Efemp1 EGF-containing fibulin-like extracellular matrix protein 1 in Mus musculus

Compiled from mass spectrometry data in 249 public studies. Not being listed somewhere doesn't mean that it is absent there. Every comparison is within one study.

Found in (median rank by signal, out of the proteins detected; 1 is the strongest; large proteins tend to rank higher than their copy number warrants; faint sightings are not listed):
  cornea — rank 90 of 1000 (2 studies, 79 to 100)
  cornea (Mus musculus with Homo sapiens) — rank 100 of 830 (1 study)
  cerebrospinal fluid — rank 130 of 1100 (7 studies, 100 to 180)
  superior mesenteric artery — rank 210 of 2400 (1 study)
  urine — rank 110 of 600 (6 studies, 78 to 220)
  ear dermis — rank 220 of 2000 (1 study)
  seminal vesicle — rank 120 of 560 (1 study)
  small mesenteric artery — rank 190 of 1100 (1 study)
  aortic root — rank 290 of 2400 (1 study)
  thoracic aorta — rank 400 of 4400 (2 studies, 210 to 590)
  efferent mesenteric lymph — rank 120 of 350 (1 study)
  bronchoalveolar lavage fluid — rank 280 of 1900 (2 studies, 230 to 330)
  amniotic fluid — rank 170 of 530 (1 study)
  afferent mesenteric lymph — rank 130 of 330 (1 study)
  ascites — rank 290 of 1500 (2 studies, 290 to 300)
  blood myeloid cells — rank 620 of 6000 (1 study)
  synovial fluid — rank 360 of 2000 (1 study)
  tendon — rank 400 of 2300 (1 study)
  blood plasma — rank 180 of 460 (17 studies, middle half 160 to 200)
  aortic arch — rank 400 of 1900 (2 studies, 360 to 440)
  back skin dermis — rank 400 of 1900 (1 study)
  blood serum — rank 190 of 430 (6 studies, 130 to 300)
  skin fibroblasts — rank 680 of 5400 (1 study)
  aorta — rank 510 of 2800 (6 studies, 200 to 790)
  epididymal white adipose tissue — rank 720 of 4800 (5 studies, 410 to 3300)
  middle cerebral artery — rank 400 of 1100 (1 study)
  CLU177 cells — rank 800 of 4100 (1 study)
  visceral adipose tissue — rank 1100 of 6300 (2 studies, 990 to 1100)
  NIH-3T3 cells — rank 970 of 5300 (4 studies, 310 to 2900)
  bone marrow stromal cells — rank 400 of 800 (1 study)
  blood plasma (Mus musculus with Candida albicans) — rank 310 of 450 (1 study)
  KP-1 cells — rank 900 of 3600 (1 study)
  lung — rank 1200 of 5700 (19 studies, middle half 970 to 1600)
  ovary — rank 1300 of 6900 (2 studies, 360 to 2200)
  right atrium — rank 1200 of 5500 (2 studies)
  gonadal adipose tissue — rank 1400 of 6400 (1 study)
  left atrium — rank 1300 of 5300 (2 studies, 1300 to 1400)
  pancreatic ductal adenocarcinoma xenograft (Homo sapiens with Mus musculus) — rank 1000 of 2800 (1 study)
  sciatic nerve — rank 1600 of 6400 (5 studies, 970 to 2200)
  stomach — rank 1800 of 7700 (3 studies, 1700 to 3300)
  gonadal white adipose tissue — rank 650 of 1000 (1 study)
  subcutaneous adipose tissue — rank 1600 of 6200 (2 studies, 1300 to 1900)
  cecum — rank 1400 of 4200 (1 study)
  jejunum — rank 1800 of 7600 (2 studies, 1400 to 2300)
  adipose tissue — rank 1700 of 6500 (1 study)
  pancreatic cancer organoids — rank 1500 of 5100 (1 study)
  cochlea — rank 780 of 1300 (1 study)
  lung fibroblasts — rank 1800 of 7100 (1 study)
  pericytes — rank 1500 of 5000 (1 study)
  Hoxb8-FL cells — rank 1100 of 2600 (1 study)
  lymph node fibroblastic reticular cells — rank 1300 of 2800 (1 study)
  kidney glomerulus — rank 2400 of 8800 (1 study)
  diaphragm — rank 2100 of 6100 (1 study)
  paw skin — rank 2200 of 6900 (2 studies, 1800 to 2600)
  subcutaneous white adipose tissue — rank 2100 of 6100 (3 studies, 1700 to 2100)
  lung tumor — rank 1900 of 5000 (2 studies, 1500 to 2300)
  colon — rank 1700 of 3900 (9 studies, middle half 1600 to 2300)
  large intestine — rank 2300 of 7300 (1 study)
  mammary xenograft tumor (Homo sapiens with Mus musculus) — rank 2500 of 8100 (1 study)
  embryonic fibroblasts — rank 2200 of 6400 (7 studies, 820 to 4000)
  right ventricle — rank 2000 of 4900 (3 studies, 1700 to 2300)
  soleus muscle — rank 2000 of 4500 (4 studies, 750 to 2900)
  dorsal root ganglion — rank 2600 of 7900 (3 studies, 2600 to 2900)
  glomeruli — rank 2900 of 9700 (1 study)
  skeletal muscle — rank 1800 of 3800 (5 studies, 1200 to 3700)
  KPK cells — rank 1800 of 3700 (1 study)
  skin — rank 1600 of 2700 (3 studies, 950 to 2400)
  heart — rank 2000 of 4200 (15 studies, middle half 1800 to 2600)
  cardiac outflow tract — rank 2500 of 6200 (1 study)
  heart left ventricle — rank 2200 of 4700 (2 studies)
  left ventricle — rank 2200 of 4900 (4 studies, 1800 to 3100)
  tenocytes — rank 2500 of 6200 (1 study)
  testis — rank 2800 of 7800 (4 studies, 1100 to 3900)
  small intestine — rank 2700 of 6900 (1 study)
  circle of Willis — rank 2100 of 4000 (1 study)
  embryo head — rank 2800 of 7400 (1 study)
  spleen — rank 2900 of 7500 (7 studies, 2100 to 3600)
  pancreatic cancer cells — rank 2900 of 7100 (1 study)
  gonadal white adipocytes — rank 3100 of 7600 (1 study)
  colon (Mus musculus with Citrobacter rodentium) — rank 2600 of 4700 (1 study)
  intestine — rank 3000 of 6200 (2 studies, 2900 to 3200)
  AML12 cells — rank 2900 of 5600 (2 studies, 1500 to 4300)
  gastric epithelial cells — rank 2600 of 4400 (1 study)
  colon epithelial cells — rank 3400 of 7300 (2 studies, 2500 to 4300)
  gastrocnemius muscle — rank 2800 of 4700 (2 studies, 2100 to 3400)
  glomerulus — rank 2700 of 4200 (3 studies, 2300 to 3200)
  brown adipose tissue — rank 3100 of 5300 (5 studies, 2600 to 3500)
  distal colon — rank 3300 of 6000 (1 study)
  quadriceps muscle — rank 2900 of 4700 (2 studies, 2300 to 3600)
  splenic red pulp macrophages — rank 3500 of 6400 (1 study)
  small cell lung cancer cells — rank 3400 of 5700 (1 study)
  kidney — rank 3400 of 5900 (11 studies, middle half 2600 to 4600)
  immortalized macrophages — rank 3200 of 4900 (1 study)
  cultured microglia — rank 3900 of 7000 (1 study)
  CD4+ T cells — rank 3900 of 7100 (1 study)
  calvaria — rank 3200 of 4600 (1 study)
  activated CD4+ T cells — rank 3300 of 4800 (1 study)
  cortical astrocytes — rank 3900 of 6500 (1 study)
  ileum — rank 3800 of 6100 (1 study)
  colon epithelium (Mus musculus with Citrobacter rodentium) — rank 3900 of 6300 (1 study)
  retina — rank 4200 of 7300 (1 study)
  MEF cells — rank 3600 of 5100 (1 study)
  proximal colon — rank 3900 of 5900 (1 study)
  lung adenocarcinoma cells — rank 3800 of 5500 (1 study)
  intestinal epithelial cells — rank 4400 of 7300 (1 study)
  liver — rank 4500 of 6800 (6 studies, 1300 to 4800)
  thymus — rank 4900 of 7900 (2 studies, 4700 to 5100)
  pancreas — rank 5000 of 7900 (1 study)
  neuroblastoma tumor — rank 5600 of 8200 (2 studies, 4200 to 6900)

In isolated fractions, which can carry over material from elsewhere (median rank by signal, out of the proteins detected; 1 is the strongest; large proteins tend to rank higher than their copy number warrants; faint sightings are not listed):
  9091 pancreatic cancer cells, culture medium — rank 46 of 2700 (1 study)
  prostate organoids, culture medium — rank 31 of 310 (1 study)
  pancreatic cancer cells, culture medium — rank 110 of 2800 (1 study)
  embryonic fibroblasts, culture medium — rank 68 of 1000 (1 study)
  8661 pancreatic cancer cells, culture medium — rank 120 of 2600 (1 study)
  liver, extracellular matrix — rank 170 of 2800 (1 study)
  dermal fibroblasts, culture medium — rank 170 of 1100 (2 studies, 63 to 270)
  reprogrammed hepatocytes, culture medium — rank 220 of 1700 (1 study)
  3T3-J2 fibroblasts, culture medium — rank 180 of 1100 (1 study)
  tail tendon, soluble fraction — rank 280 of 2600 (1 study)
  Renca cells, extracellular vesicles — rank 180 of 840 (1 study)
  lung, extracellular vesicles — rank 400 of 2600 (1 study)
  tail tendon, high salt/SDS extract — rank 290 of 1100 (1 study)
  pancreas, extracellular matrix-enriched fraction — rank 300 of 1200 (1 study)
  brain endothelial cells, extracellular vesicles — rank 730 of 4900 (1 study)
  heart, decellularized extracellular matrix — rank 620 of 2600 (1 study)
  primary hepatocytes, culture medium — rank 760 of 2900 (1 study)
  lung, nuclear extract — rank 1400 of 7400 (1 study)
  bone marrow neutrophils, neutrophil extracellular traps (Mus musculus with SFTS virus) — rank 1100 of 4200 (1 study)
  heart left ventricle, soluble fraction — rank 1000 of 3800 (1 study)
  gonadal white adipocytes, culture medium — rank 1400 of 6900 (1 study)

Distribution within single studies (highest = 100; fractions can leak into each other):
  right atrium 100, left atrium 90, right ventricle 35, left ventricle 34
  lung 100, gonadal adipose tissue 66, stomach 46, subcutaneous white adipose tissue 37, down to brain 2
  sciatic nerve 100, paw skin 79, dorsal root ganglion 43

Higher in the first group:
  conditioned medium of lethally irradiated mouse 3T3-J2 fibroblast feeder cells | low-quality vs standard-quality feeder layer, medium at 6 h | 3.7-fold (n=3)
  conditioned medium of lethally irradiated mouse 3T3-J2 fibroblast feeder cells | low-quality vs standard-quality feeder layer, medium at 16 h | 3.7-fold (n=3)
  B cells purified from lymph nodes of adult C57BL/6 mice | anti-CD40 (40 h) vs naive | 4.3-fold (n=3)
  serum of mice | H. pylori gavage (4 weeks) vs water gavage | 1.8-fold (n=6)
  interscapular brown adipose tissue of mice | high-fat diet vs normal chow diet | 1.6-fold (n=4)
  brown adipose tissue of mice | Emc3 knockout vs floxed control | 2.3-fold (n=3)
  EpCAM+ colonic epithelial cells sorted from distal colon of C57BL/6 mice | C. rodentium-attached vs non-attached cells, wild-type infection at 6 dpi | 3.5-fold (n=3)
  EpCAM+ colonic epithelial cells sorted from distal colon of C57BL/6 mice | C. rodentium-attached vs non-attached cells, CRM12 infection at 6 dpi | 3.3-fold (n=3)
  immortalized mouse embryonic fibroblasts | Clpp knockout vs control, both with non-targeting siRNA | quantified only in CLPP KO (n=3)
  immortalized mouse embryonic fibroblasts | Clpp knockout plus Lonp1 knockdown vs control | quantified only in CLPP KO + LONP1 KD (n=3)
  conditioned Opti-MEM medium (secretome) of doxycycline-induced Cas9 mouse embryonic fibroblasts | Dmxl1 and Dmxl2 double knockout vs control sgRNA | 18-fold (n=5)
  hearts of 26-day-old Bud23 fl/fl mice | Bud23 knockout (Mck-Cre) vs Cre-negative littermate control | quantified only in Bud23 knockout (n=3)
  heart tissue of mice | heterozygous Chchd10 mutant knock-in vs wild type | 2.1-fold (n=4)
  hearts of mice | AAV wild-type Rbm20 vs PBS, in wild-type mice | 2.3-fold (n=4)
  hearts of mice | Rbm20-R636Q homozygous (DCM) vs wild type, both given PBS | 1.4-fold (n=4)
  NP-40 soluble fraction of left ventricles of 14-17 week old mice | Rbm20 P635L knock-in vs wild type | 1.5-fold (n=6)
  NP-40 soluble fraction of left ventricles of 14-17 week old mice | Rbm20 R636Q knock-in vs wild type | 1.3-fold (n=6)
  kidney of mice with hepatocyte-specific Uox deletion and control mice | liver-specific Uox knockout vs control | 2.2-fold (n=6)
  Slc33a1 knockout KPK mouse lung cancer cells | Slc33a1 knockout with empty vector vs Slc33a1 cDNA add-back | 2.7-fold (n=3)
  liver of male C57BL/6 mice | CCl4 vs olive oil control | 1.6-fold (n=3)
  sciatic nerve of C57BL/6J mice | 14-week-old vs 4-week-old females | 1.6-fold (n=3)
  tail tendon of 18-week-old female C57BL/6J mice, high-salt and SDS extract fraction | oim/oim vs wild type, C57BL/6J background | 3.2-fold (n=3)

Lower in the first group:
  secreted proteins in concentrated culture supernatant of mouse 9091 pancreatic cancer cells | trametinib plus nintedanib (3 days) vs untreated | 1.8-fold (n=3)
  secreted proteins in concentrated culture supernatant of mouse 9091 pancreatic cancer cells | trametinib plus nintedanib (7 days) vs untreated | 1.6-fold (n=3)
  aorta segments of adult male Apoe-/- mice | angiotensin II infusion vs saline | 1.6-fold (n=48)
  aorta segments of adult male Ldlr-/- mice | angiotensin II infusion vs saline | 1.6-fold (n=48)
  B cells purified from lymph nodes of adult C57BL/6 mice | anti-CD40 + IL-4 (40 h) vs naive | quantified only in naive (n=3)
  B cells purified from lymph nodes of adult C57BL/6 mice | anti-IgM (40 h) vs naive | 4.8-fold (n=3)
  B cells purified from lymph nodes of adult C57BL/6 mice | anti-IgM + anti-CD40 + IL-4 (40 h) vs naive | quantified only in naive (n=3)
  B cells purified from lymph nodes of adult C57BL/6 mice | anti-IgM + IL-4 (40 h) vs naive | quantified only in naive (n=3)
  blood plasma of haptoglobin-knockout mice | 12 days after Trypanosoma brucei brucei infection vs before infection, in haptoglobin-knockout mice | 1.6-fold (n=3)
  TCA/acetone-precipitated serum of adult male DBA/2 mice | malaria-associated ARDS at 9 days post-infection vs uninfected control | 2.8-fold (n=4)
  small extracellular vesicles from mouse brain endothelial cells | 1 µM angiotensin II vs control | 4-fold (n=3)
  bronchoalveolar lavage fluid of mice | LPS (48 h) vs unchallenged, wild type mice | 3.2-fold
  bronchoalveolar lavage fluid of mice | LPS (48 h) vs unchallenged, mannose receptor knockout mice | 4.9-fold
  primary CD4+ T cells from mice transduced with a Foxk1 vector vs primary CD4+ T cells from mice transduced with an empty vector | FOXK1 overexpression vs empty vector, both activated with CD3/CD28 for 24 h | 1.6-fold (n=4)
  primary CD4+ T cells from mice transduced with a Foxk1 vector vs primary CD4+ T cells from mice transduced with an empty vector | FOXK1 overexpression vs empty vector, both activated with CD3/CD28 for 48 h | 1.5-fold (n=4)
  primary CD4+ T cells from mice transduced with an empty vector | CD3/CD28 activation for 48 h vs non-stimulated, empty vector | 1.6-fold (n=4)
  mouse embryonic fibroblasts and early iPSC colonies during reprogramming with Yamanaka factors | day 3 vs day 0 of reprogramming, wild-type | 4.3-fold (n=3)
  mouse embryonic fibroblasts and early iPSC colonies during reprogramming with Yamanaka factors | day 3 vs day 0 of reprogramming, CYLD-deficient | 3.9-fold (n=3)
  medium conditioned for 24 h by gonadal white adipose tissue adipocytes from high-fat-diet-fed mice | medium from Atg7 knockout adipocytes vs medium from wild type adipocytes, both on high-fat diet | 2.4-fold (n=4)
  conditioned medium (secretome) of cultured wild-type mouse hepatocytes | TGFB1 vs untreated, in wild-type hepatocytes | quantified only in WT control (n=4)
  immortalized mouse macrophages (wild type) | LPS (6 h) vs untreated | 4.5-fold (n=3)
  immortalized mouse macrophages (wild type) | LPS (24 h) vs untreated | 4.8-fold (n=3)
  immortalized mouse macrophages with CRISPR MARCKS knockout | LPS (24 h) vs untreated, in MARCKS knockout cells | 5.8-fold (n=3)
  intestinal epithelial cells isolated from the colon of mice | wild-type Citrobacter rodentium infection vs uninfected | 1.9-fold (n=2)
  cultured mouse keratinocytes co-cultured with dermal fibroblasts | Foxn1 overexpression vs GFP control, both in normoxia | 1.7-fold
  liver of male C57BL/6 mice | NPLC0393 vs no NPLC0393, both with CCl4 | 1.4-fold (n=3)
  mouse embryonic fibroblast (MEF) cells | osmotic stress (sucrose 450 mosm/L, 24 h) vs control medium, both Bpgm knockdown | 2.1-fold (n=5)
  mouse NIH-3T3 fibroblasts | valinomycin vs vehicle | 6.9-fold (n=3)
  mouse NIH-3T3 fibroblasts | valinomycin with oleic acid vs valinomycin alone | 1.7-fold (n=3)
  conditioned medium of cultured pancreatic cancer cells derived from KPCP mouse tumors | BB94 vs DMSO | 1.5-fold (n=3)
  cultured NG2-positive pericytes from mouse skin | siRNA knockdown vs negative control siRNA | 3.1-fold (n=3)
  right ventricle of male C57BL/6J mice | old (20 months) vs young (3 months) | 1.6-fold (n=5)
  back skin of adult mice | imiquimod with vehicle gel vs vehicle gel only | 1.5-fold (n=6)

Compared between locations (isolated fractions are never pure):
  Mus musculus | distal vs proximal colon epithelium | 2.5-fold higher (n=4)
  Mus musculus | dorsal spinal cord vs dorsal root ganglia | quantified only in DRG (n=6)
  heart tissue of mice | left atrium vs left ventricle | 2.7-fold higher (n=3)
  Mus musculus nuclear extract | lung vs liver, ZT7 | 36-fold higher (n=3)
  Mus musculus nuclear extract | lung vs liver, ZT10 | 31-fold higher (n=3)
  heart tissue of mice | right atrium vs right ventricle | 2.8-fold higher (n=3)